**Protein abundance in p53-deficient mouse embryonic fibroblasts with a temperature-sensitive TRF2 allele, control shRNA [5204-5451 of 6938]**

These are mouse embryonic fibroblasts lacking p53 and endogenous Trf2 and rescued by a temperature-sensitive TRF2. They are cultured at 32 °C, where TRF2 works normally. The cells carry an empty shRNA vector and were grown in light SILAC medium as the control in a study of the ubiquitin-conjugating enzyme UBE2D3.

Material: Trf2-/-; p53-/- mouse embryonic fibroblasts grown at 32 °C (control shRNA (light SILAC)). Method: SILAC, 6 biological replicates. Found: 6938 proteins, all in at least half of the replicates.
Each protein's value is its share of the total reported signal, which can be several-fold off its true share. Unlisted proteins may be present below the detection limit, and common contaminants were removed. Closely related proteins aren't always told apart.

| rank | gene | protein | abundance (ppm) |
| --- | --- | --- | --- |
| 5204 | Eif2s3y | Eukaryotic translation initiation factor 2 subunit 3, Y-linked | 2.7 |
| 5205 | Ggnbp2 | Gametogenetin-binding protein 2 | 2.7 |
| 5206 | Papss2 | Bifunctional 3'-phosphoadenosine 5'-phosphosulfate synthase 2 | 2.7 |
| 5207 | Mettl14 | N(6)-adenosine-methyltransferase non-catalytic subunit METTL14 | 2.7 |
| 5208 | Lipt1 | Lipoyl amidotransferase LIPT1, mitochondrial | 2.7 |
| 5209 | Mrpl55 | Large ribosomal subunit protein mL55 | 2.7 |
| 5210 | Anapc10 | Anaphase-promoting complex subunit 10 | 2.7 |
| 5211 | C1d | Nuclear nucleic acid-binding protein C1D | 2.7 |
| 5212 | Ccdc32 | Coiled-coil domain-containing protein 32 | 2.7 |
| 5213 | Bcl7b | B-cell CLL/lymphoma 7 protein family member B | 2.7 |
| 5214 | Rel | Proto-oncogene c-Rel | 2.7 |
| 5215 | Prnp | Major prion protein | 2.7 |
| 5216 | Tuba8 | Tubulin alpha-8 chain | 2.7 |
| 5217 | Selenoi | Ethanolaminephosphotransferase 1 | 2.7 |
| 5218 | Mrpl20 | Large ribosomal subunit protein bL20m | 2.7 |
| 5219 | Suds3 | Sin3 histone deacetylase corepressor complex component SDS3 | 2.7 |
| 5220 | Slc6a9 | Sodium- and chloride-dependent glycine transporter 1 | 2.7 |
| 5221 | Mapkap1 | Target of rapamycin complex 2 subunit MAPKAP1 | 2.7 |
| 5222 | Tmem126b | Complex I assembly factor TMEM126B, mitochondrial | 2.7 |
| 5223 | Cmtm4 | CKLF-like MARVEL transmembrane domain-containing protein 4 | 2.7 |
| 5224 | Terf1 | Telomeric repeat-binding factor 1 | 2.7 |
| 5225 | Pan2 | PAN2-PAN3 deadenylation complex catalytic subunit Pan2 | 2.7 |
| 5226 | Oard1 | ADP-ribose glycohydrolase OARD1 | 2.7 |
| 5227 | Hps1 | BLOC-3 complex member HPS1 | 2.7 |
| 5228 | Ift27 | Intraflagellar transport protein 27 homolog | 2.7 |
| 5229 | Cnn1 | Calponin-1 | 2.7 |
| 5230 | Ajuba | LIM domain-containing protein ajuba | 2.7 |
| 5231 | 2410002F23Rik | RIKEN cDNA 2410002F23 gene | 2.7 |
| 5232 | Wdr41 | WD repeat-containing protein 41 | 2.7 |
| 5233 | Trim59 | Tripartite motif-containing protein 59 | 2.7 |
| 5234 | Cwf19l2 | CWF19-like protein 2 | 2.7 |
| 5235 | Rapgef6 | Rap guanine nucleotide exchange factor (GEF) 6 | 2.7 |
| 5236 | Nemp1 | Nuclear envelope integral membrane protein 1 | 2.7 |
| 5237 | Fam76a | Protein FAM76A | 2.7 |
| 5238 | Znf687 | Zinc finger protein 687 | 2.7 |
| 5239 | Igfbp7 | Insulin-like growth factor-binding protein 7 | 2.7 |
| 5240 | Sdhaf2 | Succinate dehydrogenase assembly factor 2, mitochondrial | 2.7 |
| 5241 | Ext2 | Exostosin-2 | 2.6 |
| 5242 | Meak7 | MTOR-associated protein MEAK7 | 2.6 |
| 5243 | Tgoln1/Tgoln2 | Trans-Golgi network integral membrane protein 1 | 2.6 |
| 5244 | Cebpb | CCAAT/enhancer-binding protein beta | 2.6 |
| 5245 | Mafg | Transcription factor MafG | 2.6 |
| 5246 | Timm22 | Mitochondrial import inner membrane translocase subunit Tim22 | 2.6 |
| 5247 | Tmem237 | Transmembrane protein 237 | 2.6 |
| 5248 | Btbd7 | BTB/POZ domain-containing protein 7 | 2.6 |
| 5249 | Pank2 | Pantothenate kinase 2, mitochondrial | 2.6 |
| 5250 | Sike1 | Suppressor of IKBKE 1 | 2.6 |
| 5251 | Polr1h | DNA-directed RNA polymerase I subunit RPA12 | 2.6 |
| 5252 | Rab28 | Ras-related protein Rab-28 | 2.6 |
| 5253 | Slc39a6 | Zinc transporter ZIP6 | 2.6 |
| 5254 | Dnmbp | Dynamin-binding protein | 2.6 |
| 5255 | Pex16 | Peroxisomal membrane protein PEX16 | 2.6 |
| 5256 | Ticrr | Treslin | 2.6 |
| 5257 | Slc35e1 | Solute carrier family 35 member E1 | 2.6 |
| 5258 | Cmas | N-acylneuraminate cytidylyltransferase | 2.6 |
| 5259 | Enpp5 | Ectonucleotide pyrophosphatase/phosphodiesterase family member 5 | 2.6 |
| 5260 | Eppk1 | Epiplakin | 2.6 |
| 5261 | Mex3a | Mex3 RNA binding family member A | 2.6 |
| 5262 | Fyn | Tyrosine-protein kinase Fyn | 2.6 |
| 5263 | Atn1 | Atrophin-1 | 2.6 |
| 5264 | Zfp334 | Zinc finger protein 334 | 2.6 |
| 5265 | Mocs2 | Molybdopterin synthase catalytic subunit | 2.6 |
| 5266 | Galnt17 | Polypeptide N-acetylgalactosaminyltransferase 17 | 2.6 |
| 5267 | Sec11c | Signal peptidase complex catalytic subunit SEC11C | 2.6 |
| 5268 | Nudt8 | Mitochondrial coenzyme A diphosphatase NUDT8 | 2.6 |
| 5269 | Aagab | Alpha- and gamma-adaptin-binding protein p34 | 2.6 |
| 5270 | Pld2 | Phospholipase D2 | 2.6 |
| 5271 | Crtc3 | CREB-regulated transcription coactivator 3 | 2.6 |
| 5272 | Itm2c | Integral membrane protein 2C | 2.6 |
| 5273 | Frmd8 | FERM domain-containing protein 8 | 2.6 |
| 5274 | Tmem131 | Transmembrane protein 131 | 2.6 |
| 5275 | Angel2 | Protein angel homolog 2 | 2.6 |
| 5276 | Tnrc6c | Trinucleotide repeat-containing gene 6C protein | 2.6 |
| 5277 | Lrba | Lipopolysaccharide-responsive and beige-like anchor protein | 2.6 |
| 5278 | Lman2l | VIP36-like protein | 2.6 |
| 5279 | Yy1 | Transcriptional repressor protein YY1 | 2.6 |
| 5280 | Nktr | NK-tumor recognition protein | 2.6 |
| 5281 | Ift56 | Intraflagellar transport protein 56 | 2.6 |
| 5282 | Vill | Villin-like protein | 2.6 |
| 5283 | Lamtor4 | Ragulator complex protein LAMTOR4 | 2.6 |
| 5284 | Med19 | Mediator of RNA polymerase II transcription subunit 19 | 2.6 |
| 5285 | Phf21a | PHD finger protein 21A | 2.6 |
| 5286 | Atg2b | Autophagy-related protein 2 homolog B | 2.5 |
| 5287 | Mlh1 | DNA mismatch repair protein Mlh1 | 2.5 |
| 5288 | Tpgs1 | Tubulin polyglutamylase complex subunit 1 | 2.5 |
| 5289 | Pop7 | Ribonuclease P protein subunit p20 | 2.5 |
| 5290 | Mecom | Histone-lysine N-methyltransferase MECOM | 2.5 |
| 5291 | Zc3h7a | Zinc finger CCCH type containing 7 A | 2.5 |
| 5292 | Ears2 | Nondiscriminating glutamyl-tRNA synthetase EARS2, mitochondrial | 2.5 |
| 5293 | Ralgapb | Ral GTPase-activating protein subunit beta | 2.5 |
| 5294 | Gtpbp10 | GTP-binding protein 10 | 2.5 |
| 5295 | L2hgdh | L-2-hydroxyglutarate dehydrogenase, mitochondrial | 2.5 |
| 5296 | Cisd3 | CDGSH iron-sulfur domain-containing protein 3, mitochondrial | 2.5 |
| 5297 | Ghdc | GH3 domain-containing protein | 2.5 |
| 5298 | Mbp | Myelin basic protein | 2.5 |
| 5299 | Psen1 | Presenilin-1 | 2.5 |
| 5300 | Alg1 | Chitobiosyldiphosphodolichol beta-mannosyltransferase | 2.5 |
| 5301 | Mpv17 | Mitochondrial inner membrane protein Mpv17 | 2.5 |
| 5302 | Alg10b | Dol-P-Glc:Glc(2)Man(9)GlcNAc(2)-PP-Dol alpha-1,2-glucosyltransferase | 2.5 |
| 5303 | Kdm6a | Lysine-specific demethylase 6A | 2.5 |
| 5304 | Tbc1d12 | TBC1 domain family member 12 | 2.5 |
| 5305 | Etnk1 | Ethanolamine kinase 1 | 2.5 |
| 5306 | Nsun4 | 5-cytosine rRNA methyltransferase NSUN4 | 2.5 |
| 5307 | Elmod2 | ELMO domain-containing protein 2 | 2.5 |
| 5308 | Med31 | Mediator of RNA polymerase II transcription subunit 31 | 2.5 |
| 5309 | Atad5 | ATPase family AAA domain-containing protein 5 | 2.5 |
| 5310 | Slc29a3 | Equilibrative nucleoside transporter 3 | 2.5 |
| 5311 | Slc1a5 | Neutral amino acid transporter B(0) | 2.5 |
| 5312 | Arvcf | Splicing regulator ARVCF | 2.5 |
| 5313 | Asdurf | Asnsd1 upstream reading frame | 2.5 |
| 5314 | Ptprs | Receptor-type tyrosine-protein phosphatase S | 2.5 |
| 5315 | Stard4 | StAR-related lipid transfer protein 4 | 2.5 |
| 5316 | Lactb | Serine beta-lactamase-like protein LACTB, mitochondrial | 2.5 |
| 5317 | Ubac1 | Ubiquitin-associated domain-containing protein 1 | 2.5 |
| 5318 | Kiaa2013 | Uncharacterized protein KIAA2013 | 2.5 |
| 5319 | Abl2 | Tyrosine-protein kinase ABL2 | 2.5 |
| 5320 | Rchy1 | RING finger and CHY zinc finger domain-containing protein 1 | 2.5 |
| 5321 | Med6 | Mediator of RNA polymerase II transcription subunit 6 | 2.5 |
| 5322 | Pex11b | Peroxisomal membrane protein 11B | 2.5 |
| 5323 | Emilin1 | EMILIN-1 | 2.5 |
| 5324 | Ttpal | Alpha-tocopherol transfer protein-like | 2.5 |
| 5325 | Galnt4 | Polypeptide N-acetylgalactosaminyltransferase 4 | 2.5 |
| 5326 | Aplp2 | Amyloid beta precursor like protein 2 | 2.5 |
| 5327 | Klhl9 | Kelch-like protein 9 | 2.5 |
| 5328 | Syde1 | Rho GTPase-activating protein SYDE1 | 2.5 |
| 5329 | Nek1 | Serine/threonine-protein kinase Nek1 | 2.5 |
| 5330 | Gnb4 | Guanine nucleotide-binding protein subunit beta-4 | 2.5 |
| 5331 | Mrpl32 | Large ribosomal subunit protein bL32m | 2.4 |
| 5332 | Cic | Protein capicua homolog | 2.4 |
| 5333 | Gfer | FAD-linked sulfhydryl oxidase ALR | 2.4 |
| 5334 | Zfp36l1 | mRNA decay activator protein ZFP36L1 | 2.4 |
| 5335 | Tfe3 | Transcription factor E3 | 2.4 |
| 5336 | Fat1 | FAT atypical cadherin 1 | 2.4 |
| 5337 | Hacl1 | 2-hydroxyacyl-CoA lyase 1 | 2.4 |
| 5338 | Med18 | Mediator of RNA polymerase II transcription subunit 18 | 2.4 |
| 5339 | Atp1a4 | Sodium/potassium-transporting ATPase subunit alpha-4 | 2.4 |
| 5340 | Txndc16 | Thioredoxin domain-containing protein 16 | 2.4 |
| 5341 | Ibtk | Inhibitor of Bruton tyrosine kinase | 2.4 |
| 5342 | Ift122 | Intraflagellar transport protein 122 homolog | 2.4 |
| 5343 | Sh2b1 | SH2B adapter protein 1 | 2.4 |
| 5344 | Kctd17 | Potassium channel tetramerisation domain containing 17 | 2.4 |
| 5345 | Tmppe | Transmembrane protein with metallophosphoesterase domain | 2.4 |
| 5346 | Nkap/Nkapl | NF-kappa-B-activating protein | 2.4 |
| 5347 | Anapc13 | Anaphase-promoting complex subunit 13 | 2.4 |
| 5348 | Sugp2 | SURP and G-patch domain-containing protein 2 | 2.4 |
| 5349 | Arxes2/Arxes1 | Adipocyte-related X-chromosome expressed sequence 2 | 2.4 |
| 5350 | Gpx7 | Glutathione peroxidase 7 | 2.4 |
| 5351 | Ofd1 | Centriole and centriolar satellite protein OFD1 | 2.4 |
| 5352 | Zbtb7a | Zinc finger and BTB domain-containing protein 7A | 2.4 |
| 5353 | Fbxw9 | F-box/WD repeat-containing protein 9 | 2.4 |
| 5354 | Ssbp3 | Single-stranded DNA-binding protein 3 | 2.4 |
| 5355 | Nav1 | Neuron navigator 1 | 2.4 |
| 5356 | Senp7 | Sentrin-specific protease 7 | 2.4 |
| 5357 | Rab13 | Ras-related protein Rab-13 | 2.4 |
| 5358 | Plpp2 | Phospholipid phosphatase 2 | 2.4 |
| 5359 | Fsip2 | Fibrous sheath-interacting protein 2 | 2.4 |
| 5360 | Caap1 | Caspase activity and apoptosis inhibitor 1 | 2.4 |
| 5361 | Dsn1 | Kinetochore-associated protein DSN1 homolog | 2.4 |
| 5362 | Arhgef11 | Rho guanine nucleotide exchange factor 11 | 2.4 |
| 5363 | Itsn2 | Intersectin-2 | 2.4 |
| 5364 | Fosl1 | Fos-related antigen 1 | 2.4 |
| 5365 | Q5XFZ0 | UPF0711 protein C18orf21 homolog | 2.4 |
| 5366 | Nde1 | Nuclear distribution protein nudE homolog 1 | 2.4 |
| 5367 | Diablo | Diablo IAP-binding mitochondrial protein | 2.4 |
| 5368 | Dgat1 | Diacylglycerol O-acyltransferase 1 | 2.4 |
| 5369 | Pusl1 | tRNA pseudouridine synthase-like 1 | 2.4 |
| 5370 | C9orf72 | Guanine nucleotide exchange factor C9orf72 homolog | 2.4 |
| 5371 | Slc25a16 | Solute carrier family 25 member 16 | 2.4 |
| 5372 | Arb2a | Cotranscriptional regulator ARB2A | 2.4 |
| 5373 | Mars2 | Methionine--tRNA ligase, mitochondrial | 2.4 |
| 5374 | Dse | Dermatan-sulfate epimerase | 2.4 |
| 5375 | Tmem41b | Transmembrane protein 41B | 2.3 |
| 5376 | Mical3 | [F-actin]-monooxygenase MICAL3 | 2.3 |
| 5377 | Ralgapa1 | Ral GTPase-activating protein subunit alpha-1 | 2.3 |
| 5378 | Tbc1d4 | TBC1 domain family member 4 | 2.3 |
| 5379 | Cbx8 | Chromobox protein homolog 8 | 2.3 |
| 5380 | Saraf | Store-operated calcium entry-associated regulatory factor | 2.3 |
| 5381 | Flad1 | FAD synthase | 2.3 |
| 5382 | Myo19 | Unconventional myosin-XIX | 2.3 |
| 5383 | Gga3 | ADP-ribosylation factor-binding protein GGA3 | 2.3 |
| 5384 | Neu1 | Sialidase-1 | 2.3 |
| 5385 | Phf2 | Lysine-specific demethylase PHF2 | 2.3 |
| 5386 | Hspb6 | Heat shock protein beta-6 | 2.3 |
| 5387 | Dync2i2 | Cytoplasmic dynein 2 intermediate chain 2 | 2.3 |
| 5388 | Rcor2 | REST corepressor 2 | 2.3 |
| 5389 | Mrm3 | rRNA methyltransferase 3, mitochondrial | 2.3 |
| 5390 | Tmem115 | Transmembrane protein 115 | 2.3 |
| 5391 | Q8K039 | Uncharacterized protein KIAA1143 homolog | 2.3 |
| 5392 | Hyi | Putative hydroxypyruvate isomerase | 2.3 |
| 5393 | Hus1 | Checkpoint protein HUS1 | 2.3 |
| 5394 | Sqle | Squalene monooxygenase | 2.3 |
| 5395 | Gtf2h1 | General transcription factor IIH subunit 1 | 2.3 |
| 5396 | Cox20 | Cytochrome c oxidase assembly protein COX20, mitochondrial | 2.3 |
| 5397 | Uqcc1 | Ubiquinol-cytochrome c reductase complex assembly factor 1 | 2.3 |
| 5398 | Ccdc59 | Thyroid transcription factor 1-associated protein 26 | 2.3 |
| 5399 | Wnk3 | Serine/threonine-protein kinase WNK3 | 2.3 |
| 5400 | Myo9a | Unconventional myosin-IXa | 2.3 |
| 5401 | Ptpn14 | Tyrosine-protein phosphatase non-receptor type 14 | 2.3 |
| 5402 | Znf428 | Zinc finger protein 428 | 2.3 |
| 5403 | Alkbh8 | tRNA (carboxymethyluridine(34)-5-O)-methyltransferase ALKBH8 | 2.3 |
| 5404 | Wdr13 | WD repeat-containing protein 13 | 2.3 |
| 5405 | Tasor2 | Protein TASOR 2 | 2.3 |
| 5406 | Mapk9 | Mitogen-activated protein kinase 9 | 2.3 |
| 5407 | Hras | GTPase HRas | 2.3 |
| 5408 | Znf22 | Zinc finger protein 22 | 2.3 |
| 5409 | Srebf2 | Sterol regulatory element-binding protein 2 | 2.3 |
| 5410 | Ctsc | Dipeptidyl peptidase 1 | 2.3 |
| 5411 | Insr | Insulin receptor | 2.3 |
| 5412 | Rpusd2 | Pseudouridylate synthase RPUSD2 | 2.3 |
| 5413 | Ncbp2as2 | Ncbp2 antisense 2 (head to head) | 2.3 |
| 5414 | Tdp2 | Tyrosyl-DNA phosphodiesterase 2 | 2.3 |
| 5415 | Prkg1 | cGMP-dependent protein kinase 1 | 2.3 |
| 5416 | Coq3 | Ubiquinone biosynthesis O-methyltransferase, mitochondrial | 2.3 |
| 5417 | Tpst2 | Protein-tyrosine sulfotransferase 2 | 2.3 |
| 5418 | Bend3 | BEN domain-containing protein 3 | 2.3 |
| 5419 | Chchd7 | Coiled-coil-helix-coiled-coil-helix domain-containing protein 7 | 2.3 |
| 5420 | Kiaa1549 | UPF0606 protein KIAA1549 | 2.3 |
| 5421 | Phrf1 | PHD and RING finger domain-containing protein 1 | 2.3 |
| 5422 | Caskin2 | Caskin-2 | 2.3 |
| 5423 | Katnal1 | Katanin p60 ATPase-containing subunit A-like 1 | 2.3 |
| 5424 | Tmem63b | Mechanosensitive cation channel TMEM63B | 2.2 |
| 5425 | Ercc4 | DNA repair endonuclease XPF | 2.2 |
| 5426 | Mocs1 | Molybdenum cofactor biosynthesis protein 1 | 2.2 |
| 5427 | Desi1 | Desumoylating isopeptidase 1 | 2.2 |
| 5428 | Tcp11l1 | T-complex protein 11-like protein 1 | 2.2 |
| 5429 | Numb | Protein numb homolog | 2.2 |
| 5430 | Mcoln1 | Mucolipin-1 | 2.2 |
| 5431 | Vps8 | Vacuolar protein sorting-associated protein 8 homolog | 2.2 |
| 5432 | Snx15 | Sorting nexin-15 | 2.2 |
| 5433 | Gemin2 | Gem-associated protein 2 | 2.2 |
| 5434 | Rgs19 | Regulator of G-protein signaling 19 | 2.2 |
| 5435 | Rai1 | Retinoic acid-induced protein 1 | 2.2 |
| 5436 | Trpc4ap | Short transient receptor potential channel 4-associated protein | 2.2 |
| 5437 | Pan3 | PAN2-PAN3 deadenylation complex subunit Pan3 | 2.2 |
| 5438 | Fzd6 | Frizzled-6 | 2.2 |
| 5439 | Csnk1e | Casein kinase I isoform epsilon | 2.2 |
| 5440 | Arfip2 | Arfaptin-2 | 2.2 |
| 5441 | Taf2 | Transcription initiation factor TFIID subunit 2 | 2.2 |
| 5442 | Endog | Endonuclease G, mitochondrial | 2.2 |
| 5443 | Vipas39 | Spermatogenesis-defective protein 39 homolog | 2.2 |
| 5444 | Dync2li1 | Cytoplasmic dynein 2 light intermediate chain 1 | 2.2 |
| 5445 | Maff | Transcription factor MafF | 2.2 |
| 5446 | Cenph | Centromere protein H | 2.2 |
| 5447 | F3 | Tissue factor | 2.2 |
| 5448 | Tlk1 | Serine/threonine-protein kinase tousled-like 1 | 2.2 |
| 5449 | Arhgap23 | Rho GTPase-activating protein 23 | 2.2 |
| 5450 | Tfb1m | Dimethyladenosine transferase 1, mitochondrial | 2.2 |
| 5451 | Rdh10 | Retinol dehydrogenase 10 | 2.2 |